Title: Ubiquitin carboxyl-terminal hydrolase (USP5) in Macaca mulatta

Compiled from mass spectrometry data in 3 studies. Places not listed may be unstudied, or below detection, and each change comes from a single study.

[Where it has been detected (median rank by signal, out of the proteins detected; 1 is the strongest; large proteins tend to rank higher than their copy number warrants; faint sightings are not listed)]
- hippocampus  no. 440 of 5800 (1 study)
- pituitary gland  no. 520 of 7200 (1 study)
- thymus  no. 560 of 6800 (1 study)
- frontal pole  no. 580 of 6000 (1 study)
- superior temporal gyrus  no. 620 of 6000 (1 study)
- hypothalamus  no. 660 of 6100 (1 study)
- fallopian tube  no. 680 of 6400 (1 study)
- aortic arch  no. 610 of 4800 (1 study)
- adrenal gland  no. 760 of 7100 (1 study)
- entorhinal cortex  no. 330 of 1300 (1 study)
- dorsolateral prefrontal cortex  no. 300 of 1100 (1 study)
- supramarginal gyrus  no. 730 of 6200 (1 study)
- cecum  no. 790 of 6500 (1 study)
- carotid artery  no. 660 of 4500 (1 study)
- primary visual cortex  no. 360 of 1200 (1 study)
- spleen  no. 860 of 6400 (1 study)
- skin of back  no. 780 of 5300 (1 study)
- stomach  no. 870 of 6600 (1 study)
- lung  no. 900 of 6200 (1 study)
- pancreas  no. 900 of 5300 (1 study)
- thyroid gland  no. 890 of 5000 (1 study)
- kidney  no. 970 of 5900 (1 study)
- femoral vein  no. 740 of 3300 (1 study)
- uterus  no. 900 of 4800 (1 study)
- femoral artery  no. 810 of 3500 (1 study)
- ileocecum  no. 1100 of 5300 (1 study)
- skeletal muscle  no. 680 of 2000 (1 study)
- duodenum  no. 1200 of 5900 (1 study)
- liver  no. 1200 of 4900 (1 study)
- heart  no. 1100 of 3300 (1 study)
- facial skin  no. 1100 of 3400 (1 study)
- ovary  no. 1400 of 4400 (1 study)
- seminal plasma  no. 970 of 1600 (1 study)